Arabidopsis thaliana CAS1, Cycloartenol synthase

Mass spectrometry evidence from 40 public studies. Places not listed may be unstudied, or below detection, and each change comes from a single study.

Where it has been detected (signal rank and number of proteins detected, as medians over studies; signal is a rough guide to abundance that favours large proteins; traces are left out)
seed | rank 1100 of 7800 (1 study)
dry seed | rank 940 of 2800 (1 study)
cell suspension culture | rank 1400 of 4800 (1 study)
leaf | rank 1300 of 3500 (4 studies, 1200 to 1600)
root | rank 1800 of 6600 (5 studies, 1400 to 4900)
seedling | rank 1600 of 4700 (13 studies, middle half 1100 to 2200)
leaf epidermis | rank 1500 of 3700 (1 study)
leaf epidermis (Arabidopsis thaliana with Fusarium graminearum) | rank 1500 of 3600 (1 study)
shoot | rank 1800 of 4400 (5 studies, 1400 to 3900)
mature pollen | rank 1700 of 3700 (1 study)
whole plant | rank 2100 of 4600 (5 studies, 1600 to 2400)
rosette | rank 1900 of 3800 (3 studies, 750 to 2200)
cultured cells | rank 2300 of 3500 (3 studies, 1600 to 4400)

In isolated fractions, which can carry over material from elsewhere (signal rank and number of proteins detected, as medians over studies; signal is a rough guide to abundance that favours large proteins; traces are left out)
seed, polysomes | rank 590 of 5300 (1 study)
seed, monosomes | rank 780 of 6300 (1 study)
leaf, membranes | rank 730 of 2600 (1 study)

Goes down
pNHP1 line vs wild type, in leaves of 28-day-old Arabidopsis thaliana plants: 2.9-fold (n=3)
pNHP2 line vs wild type, in leaves of 28-day-old Arabidopsis thaliana plants: 3.8-fold (n=3)
nitrogen starvation vs control with nitrogen, in Arabidopsis thaliana Col-0 plants: 1.5-fold (n=4)